# Protein content of p53-null human NCI-H1299 lung cancer cells (1 to 254 of 4073)

NCI-H1299 is a human non-small cell lung carcinoma line that carries a homozygous deletion of TP53 and so makes no p53 protein. These p53-null cells were the baseline for comparison with H1299 cells engineered to express Li-Fraumeni syndrome p53 mutants. The sample is a whole-cell protein extract analysed by data-independent acquisition mass spectrometry.

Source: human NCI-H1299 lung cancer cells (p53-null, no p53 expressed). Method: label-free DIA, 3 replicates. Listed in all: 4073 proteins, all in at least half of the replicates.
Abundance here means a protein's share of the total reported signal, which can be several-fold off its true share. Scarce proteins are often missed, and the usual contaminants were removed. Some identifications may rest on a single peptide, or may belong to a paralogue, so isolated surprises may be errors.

| gene name | description | abundance (ppm) |
| --- | --- | --- |
| GAPDH | Glyceraldehyde-3-phosphate dehydrogenase | 39000 |
| ACTB | Actin, cytoplasmic 1 | 24000 |
| PKM | Pyruvate kinase PKM | 19000 |
| TUBA1B | Tubulin alpha-1B chain | 18000 |
| EEF1A1 | Elongation factor 1-alpha 1 | 16000 |
| HSP90AB1 | Heat shock protein HSP 90-beta | 16000 |
| HSPA1A/HSPA1B | Heat shock 70 kDa protein 1A | 15000 |
| RPS27A | Ubiquitin-ribosomal protein eS31 fusion protein | 14000 |
| H2BC12/H2BC12L/H2BC5/… | Histone H2B type 1-K | 13000 |
| H1-2 | Histone H1.2 | 11000 |
| HSPE1 | 10 kDa heat shock protein, mitochondrial | 10000 |
| HSPA8 | Heat shock cognate 71 kDa protein | 10000 |
| TUBB4B | Tubulin beta-4B chain | 10000 |
| PFN1 | Profilin-1 | 9800 |
| H4C1 | Histone H4 | 9700 |
| H2AC20/H2AC18 | Histone H2A type 2-C | 8500 |
| HSP90AA1 | Heat shock protein HSP 90-alpha | 8300 |
| PPIA | Peptidyl-prolyl cis-trans isomerase A | 7900 |
| H3C15 | Histone H3.2 | 7700 |
| VIM | Vimentin | 7600 |
| HSPD1 | 60 kDa heat shock protein, mitochondrial | 7500 |
| HSPB1 | Heat shock protein beta-1 | 7100 |
| PRDX1 | Peroxiredoxin-1 | 6600 |
| TUBA3C | Tubulin alpha-3C/D chain | 5900 |
| LGALS1 | Galectin-1 | 5200 |
| TPI1 | Triosephosphate isomerase | 5200 |
| ALDOA | Fructose-bisphosphate aldolase A | 5100 |
| TUBB | Tubulin beta chain | 5100 |
| CFL1 | Cofilin-1 | 5000 |
| NME2 | Nucleoside diphosphate kinase B | 4900 |
| HNRNPK | Heterogeneous nuclear ribonucleoprotein K | 3800 |
| ACTN1 | Alpha-actinin-1 | 3600 |
| ENO1 | Alpha-enolase | 3400 |
| TXN | Thioredoxin | 3400 |
| HNRNPA1L2 | Heterogeneous nuclear ribonucleoprotein A1-like 2 | 3200 |
| EEF2 | Elongation factor 2 | 3200 |
| EIF5A | Eukaryotic translation initiation factor 5A-1 | 3200 |
| ENO2 | Gamma-enolase | 3100 |
| PTGES3 | Prostaglandin E synthase 3 | 2800 |
| CCT3 | T-complex protein 1 subunit gamma | 2700 |
| PGK1 | Phosphoglycerate kinase 1 | 2700 |
| NCL | Nucleolin | 2600 |
| MAGEA4 | Melanoma-associated antigen 4 | 2600 |
| HNRNPC | Heterogeneous nuclear ribonucleoproteins C1/C2 | 2600 |
| RAN | GTP-binding nuclear protein Ran | 2500 |
| MDH2 | Malate dehydrogenase, mitochondrial | 2500 |
| YWHAB | 14-3-3 protein beta/alpha | 2500 |
| HNRNPA2B1 | Heterogeneous nuclear ribonucleoproteins A2/B1 | 2500 |
| VCP | Transitional endoplasmic reticulum ATPase | 2400 |
| HDLBP | Vigilin | 2300 |
| PRDX6 | Peroxiredoxin-6 | 2300 |
| STIP1 | Stress-induced-phosphoprotein 1 | 2300 |
| ACTG1 | Actin, cytoplasmic 2 | 2300 |
| RPS3 | Small ribosomal subunit protein uS3 | 2200 |
| EIF4A1 | Eukaryotic initiation factor 4A-I | 2100 |
| YWHAZ | 14-3-3 protein zeta/delta | 2100 |
| PHB1 | Prohibitin 1 | 2100 |
| CCT8 | T-complex protein 1 subunit theta | 2000 |
| TUFM | Elongation factor Tu, mitochondrial | 2000 |
| HSPA9 | Stress-70 protein, mitochondrial | 2000 |
| CLIC1 | Chloride intracellular channel protein 1 | 2000 |
| C1QBP | Complement component 1 Q subcomponent-binding protein, mitochondrial | 1900 |
| RPS18 | Small ribosomal subunit protein uS13 | 1900 |
| CALM1 | Calmodulin | 1800 |
| EEF1G | Elongation factor 1-gamma | 1800 |
| MIF | Macrophage migration inhibitory factor | 1800 |
| UCHL1 | Ubiquitin carboxyl-terminal hydrolase isozyme L1 | 1800 |
| LDHB | L-lactate dehydrogenase B chain | 1800 |
| RPS14 | Small ribosomal subunit protein uS11 | 1700 |
| SET | Protein SET | 1700 |
| RPS25 | Small ribosomal subunit protein eS25 | 1700 |
| ATP5F1B | ATP synthase F(1) complex subunit beta, mitochondrial | 1700 |
| EEF1D | Elongation factor 1-delta | 1700 |
| RPL18 | Large ribosomal subunit protein eL18 | 1700 |
| ATP5F1A | ATP synthase F(1) complex subunit alpha, mitochondrial | 1700 |
| LDHA | L-lactate dehydrogenase A chain | 1700 |
| DDX17 | Probable ATP-dependent RNA helicase DDX17 | 1600 |
| CALR | Calreticulin | 1600 |
| H1-5 | Histone H1.5 | 1600 |
| RPL27 | Large ribosomal subunit protein eL27 | 1600 |
| RPS8 | Small ribosomal subunit protein eS8 | 1600 |
| FLNA | Filamin-A | 1600 |
| RPSA | Small ribosomal subunit protein uS2 | 1600 |
| HSPA5 | Endoplasmic reticulum chaperone BiP | 1500 |
| ST13 | Hsc70-interacting protein | 1500 |
| ANXA2 | Annexin A2 | 1500 |
| DDX39B | Spliceosome RNA helicase DDX39B | 1500 |
| RACK1 | Small ribosomal subunit protein RACK1 | 1500 |
| RPL23 | Large ribosomal subunit protein uL14 | 1500 |
| AHCY | Adenosylhomocysteinase | 1500 |
| RPLP2 | Large ribosomal subunit protein P2 | 1500 |
| SRSF3 | Serine/arginine-rich splicing factor 3 | 1400 |
| RDX | Radixin | 1400 |
| RPS16 | Small ribosomal subunit protein uS9 | 1400 |
| HSP90AB4P | Putative heat shock protein HSP 90-beta 4 | 1400 |
| TPM3 | Tropomyosin alpha-3 chain | 1400 |
| CCT4 | T-complex protein 1 subunit delta | 1400 |
| TTN | Titin | 1400 |
| SRSF1 | Serine/arginine-rich splicing factor 1 | 1400 |
| RPL13 | Large ribosomal subunit protein eL13 | 1400 |
| TCP1 | T-complex protein 1 subunit alpha | 1300 |
| RPS10 | Small ribosomal subunit protein eS10 | 1300 |
| STMN1 | Stathmin | 1300 |
| SOD1 | Superoxide dismutase [Cu-Zn] | 1300 |
| SERPINB6 | Serpin B6 | 1300 |
| RPS15A | Small ribosomal subunit protein uS8 | 1300 |
| MTHFD1 | C-1-tetrahydrofolate synthase, cytoplasmic | 1300 |
| SLC25A6 | ADP/ATP translocase 3 | 1300 |
| HNRNPU | Heterogeneous nuclear ribonucleoprotein U | 1300 |
| YBX1 | Y-box-binding protein 1 | 1200 |
| RPS9 | Small ribosomal subunit protein uS4 | 1200 |
| PDCD5 | Programmed cell death protein 5 | 1200 |
| RPL7 | Large ribosomal subunit protein uL30 | 1200 |
| SERPINH1 | Serpin H1 | 1200 |
| RPS19 | Small ribosomal subunit protein eS19 | 1200 |
| PRDX5 | Peroxiredoxin-5, mitochondrial | 1200 |
| MDH1 | Malate dehydrogenase, cytoplasmic | 1200 |
| GPI | Glucose-6-phosphate isomerase | 1200 |
| HNRNPH1 | Heterogeneous nuclear ribonucleoprotein H | 1200 |
| TUBB2B | Tubulin beta-2B chain | 1200 |
| FKBP4 | Peptidyl-prolyl cis-trans isomerase FKBP4 | 1200 |
| RPL6 | Large ribosomal subunit protein eL6 | 1200 |
| PPIB | Peptidyl-prolyl cis-trans isomerase B | 1200 |
| RPL27A | Large ribosomal subunit protein uL15 | 1200 |
| UBTF | Nucleolar transcription factor 1 | 1200 |
| PCBP2 | Poly(rC)-binding protein 2 | 1200 |
| RPL22 | Large ribosomal subunit protein eL22 | 1100 |
| ACTN4 | Alpha-actinin-4 | 1100 |
| NME1 | Nucleoside diphosphate kinase A | 1100 |
| ABCD3 | ATP-binding cassette sub-family D member 3 | 1100 |
| SNRPD3 | Small nuclear ribonucleoprotein Sm D3 | 1100 |
| YWHAE | 14-3-3 protein epsilon | 1100 |
| CCT6A | T-complex protein 1 subunit zeta | 1100 |
| RPL30 | Large ribosomal subunit protein eL30 | 1100 |
| SUB1 | Activated RNA polymerase II transcriptional coactivator p15 | 1100 |
| CCT2 | T-complex protein 1 subunit beta | 1100 |
| LMNA | Prelamin-A/C | 1100 |
| RPL7A | Large ribosomal subunit protein eL8 | 1100 |
| APRT | Adenine phosphoribosyltransferase | 1100 |
| RTN4 | Reticulon-4 | 1100 |
| IMPDH2 | Inosine-5'-monophosphate dehydrogenase 2 | 1100 |
| HSPA4L | Heat shock 70 kDa protein 4L | 1100 |
| ACTC1 | Actin, alpha cardiac muscle 1 | 1100 |
| HSP90AA4P | Putative heat shock protein HSP 90-alpha A4 | 1000 |
| RPS13 | Small ribosomal subunit protein uS15 | 1000 |
| WDR1 | WD repeat-containing protein 1 | 1000 |
| H2BC20P/H2BC19P | Putative histone H2B type 2-C | 1000 |
| PABPC1 | Polyadenylate-binding protein 1 | 1000 |
| MYL6 | Myosin light polypeptide 6 | 1000 |
| MYH9 | Myosin-9 | 1000 |
| RPL23A | Large ribosomal subunit protein uL23 | 1000 |
| RPS3A | Small ribosomal subunit protein eS1 | 1000 |
| TKT | Transketolase | 1000 |
| CCT5 | T-complex protein 1 subunit epsilon | 1000 |
| CKB | Creatine kinase B-type | 1000 |
| RPL4 | Large ribosomal subunit protein uL4 | 990 |
| ANXA6 | Annexin A6 | 990 |
| HSPH1 | Heat shock protein 105 kDa | 990 |
| RBMX | RNA-binding motif protein, X chromosome | 980 |
| BLVRB | Flavin reductase (NADPH) | 970 |
| HMGB1 | High mobility group protein B1 | 970 |
| HNRNPM | Heterogeneous nuclear ribonucleoprotein M | 960 |
| XRCC6 | X-ray repair cross-complementing protein 6 | 950 |
| TUBB6 | Tubulin beta-6 chain | 950 |
| GOT2 | Aspartate aminotransferase, mitochondrial | 940 |
| GANAB | Neutral alpha-glucosidase AB | 940 |
| PAICS | Bifunctional phosphoribosylaminoimidazole carboxylase/phosphoribosylaminoimidazole succinocarboxamide synthetase | 940 |
| NAP1L1 | Nucleosome assembly protein 1-like 1 | 940 |
| TPM4 | Tropomyosin alpha-4 chain | 930 |
| RPL13A | Large ribosomal subunit protein uL13 | 920 |
| GSTP1 | Glutathione S-transferase P | 920 |
| PGAM1 | Phosphoglycerate mutase 1 | 920 |
| RPL14 | Large ribosomal subunit protein eL14 | 910 |
| RPS4X | Small ribosomal subunit protein eS4, X isoform | 910 |
| RPLP0 | Large ribosomal subunit protein uL10 | 910 |
| HNRNPD | Heterogeneous nuclear ribonucleoprotein D0 | 900 |
| PRKCSH | Glucosidase 2 subunit beta | 900 |
| BOLA2 | BolA-like protein 2 | 900 |
| PHB2 | Prohibitin-2 | 900 |
| ANXA5 | Annexin A5 | 890 |
| EIF4H | Eukaryotic translation initiation factor 4H | 890 |
| EEF1B2 | Elongation factor 1-beta | 880 |
| RPL12 | Large ribosomal subunit protein uL11 | 880 |
| TRIM28 | Transcription intermediary factor 1-beta | 870 |
| RPL11 | Large ribosomal subunit protein uL5 | 870 |
| PDIA6 | Protein disulfide-isomerase A6 | 860 |
| PSMA7 | Proteasome subunit alpha type-7 | 860 |
| EFTUD2 | 116 kDa U5 small nuclear ribonucleoprotein component | 860 |
| RPL38 | Large ribosomal subunit protein eL38 | 860 |
| EIF2S1 | Eukaryotic translation initiation factor 2 subunit 1 | 860 |
| TPD52L2 | Tumor protein D54 | 850 |
| PDIA3 | Protein disulfide-isomerase A3 | 840 |
| RPL36 | Large ribosomal subunit protein eL36 | 840 |
| BANF1 | Barrier-to-autointegration factor | 830 |
| PARK7 | Parkinson disease protein 7 | 830 |
| HSP90B1 | Endoplasmin | 820 |
| MYL6B | Myosin light chain 6B | 820 |
| ANP32A | Acidic leucine-rich nuclear phosphoprotein 32 family member A | 820 |
| FUBP1 | Far upstream element-binding protein 1 | 810 |
| RPS7 | Small ribosomal subunit protein eS7 | 810 |
| NBAS | NBAS subunit of NRZ tethering complex | 800 |
| TXNDC17 | Thioredoxin domain-containing protein 17 | 800 |
| MYL12B/MYL12A | Myosin regulatory light chain 12B | 800 |
| DNAJB1 | DnaJ homolog subfamily B member 1 | 790 |
| ERH | Enhancer of rudimentary homolog | 790 |
| PSMA1 | Proteasome subunit alpha type-1 | 790 |
| RPL26 | Large ribosomal subunit protein uL24 | 790 |
| NACA | Nascent polypeptide-associated complex subunit alpha, muscle-specific form | 790 |
| CACYBP | Calcyclin-binding protein | 780 |
| EIF6 | Eukaryotic translation initiation factor 6 | 780 |
| CCT7 | T-complex protein 1 subunit eta | 780 |
| SNRPD2 | Small nuclear ribonucleoprotein Sm D2 | 770 |
| PCBP1 | Poly(rC)-binding protein 1 | 770 |
| TOP1 | DNA topoisomerase 1 | 770 |
| AHNAK | Neuroblast differentiation-associated protein AHNAK | 770 |
| RPL31 | Large ribosomal subunit protein eL31 | 760 |
| YWHAQ | 14-3-3 protein theta | 750 |
| FAU | Ubiquitin-like FUBI-ribosomal protein eS30 fusion protein | 750 |
| LRRC59 | Leucine-rich repeat-containing protein 59 | 750 |
| NPM1 | Nucleophosmin | 750 |
| PLIN3 | Perilipin-3 | 750 |
| FUS | RNA-binding protein FUS | 750 |
| XRCC5 | X-ray repair cross-complementing protein 5 | 750 |
| UBE2V2 | Ubiquitin-conjugating enzyme E2 variant 2 | 750 |
| DDT | D-dopachrome decarboxylase | 740 |
| GLO1 | Lactoylglutathione lyase | 740 |
| YWHAG | 14-3-3 protein gamma | 720 |
| PA2G4 | Proliferation-associated protein 2G4 | 720 |
| UBE2V1 | Ubiquitin-conjugating enzyme E2 variant 1 | 710 |
| USP5 | Ubiquitin carboxyl-terminal hydrolase 5 | 700 |
| RPS20 | Small ribosomal subunit protein uS10 | 700 |
| CLTC | Clathrin heavy chain 1 | 700 |
| RPS28 | Small ribosomal subunit protein eS28 | 700 |
| ATIC | Bifunctional purine biosynthesis protein ATIC | 700 |
| ANXA1 | Annexin A1 | 700 |
| CPNE1 | Copine-1 | 690 |
| KRT18 | Keratin, type I cytoskeletal 18 | 690 |
| PSME1 | Proteasome activator complex subunit 1 | 690 |
| KPNB1 | Importin subunit beta-1 | 680 |
| CAPZA1 | F-actin-capping protein subunit alpha-1 | 680 |
| PTBP1 | Polypyrimidine tract-binding protein 1 | 680 |
| HMGA1 | High mobility group protein HMG-I/HMG-Y | 670 |
| SRSF4 | Serine/arginine-rich splicing factor 4 | 670 |
| RPS21 | Small ribosomal subunit protein eS21 | 670 |
| NPEPPS | Puromycin-sensitive aminopeptidase | 670 |
| PSMA6 | Proteasome subunit alpha type-6 | 670 |
| KHSRP | Far upstream element-binding protein 2 | 660 |
| PTMA | Prothymosin alpha | 660 |
| ETFB | Electron transfer flavoprotein subunit beta | 660 |
| RPL18A | Large ribosomal subunit protein eL20 | 660 |
| RUVBL2 | RuvB-like 2 | 650 |
| RPS23 | Small ribosomal subunit protein uS12 | 650 |
| RBBP4 | Histone-binding protein RBBP4 | 640 |
| GSTO1 | Glutathione S-transferase omega-1 | 630 |

The most abundant proteins are glycolytic enzymes (GAPDH, PKM, TPI1, ALDOA, ENO1, PGK1), cytoskeletal proteins such as actin, tubulins and vimentin, core histones, and chaperones of the HSP90, HSP70 and HSP60/HSP10 families. Gamma-enolase (ENO2) and the cancer-testis antigen MAGEA4 are also prominent, which is unusual for normal tissue but common in tumour cell lines. Some closely related isoforms, such as TUBA3C and HNRNPA1L2, may be matched by peptides shared with their more common relatives.